Transcription elongation factor GreA (greA), Pseudomonas putida

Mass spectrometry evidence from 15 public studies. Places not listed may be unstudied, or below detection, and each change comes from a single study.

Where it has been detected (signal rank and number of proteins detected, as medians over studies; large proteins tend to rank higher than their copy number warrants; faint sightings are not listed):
cultured cells | rank 540 of 2000 (15 studies, middle half 360 to 640)

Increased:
engineered Pseudomonas putida KT2440 strain 2162 cells; gacA deletion vs parent strain: 1.5× (n=4)

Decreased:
Pseudomonas putida KT2440 wild-type strain cultures; acetate vs glucose as carbon source: 2.2× (n=3)
Pseudomonas putida KT2440 wild-type strain cultures; glucose with acetate vs glucose alone: 3.4× (n=3)
genome-reduced Pseudomonas putida KT2440 SEM1.4 cells grown on acetate minimal medium; acetate-evolved clone vs parental strain, both grown in 100 mM acetate: 7.2× (n=4)
genome-reduced Pseudomonas putida KT2440 SEM1.4 cells grown on acetate minimal medium; gacA E197K and fabB L77P double mutant vs parental strain, both grown in 100 mM acetate: 3.8× (n=4)

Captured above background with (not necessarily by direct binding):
Pseudomonas putida KT2440 cells labeled in situ and enriched on streptavidin; PQQ2 probe vs native PQQ: 2.2× (n=4)
Pseudomonas putida KT2440 cells labeled in situ and enriched on streptavidin; PQQ6 probe vs native PQQ: 2× (n=4)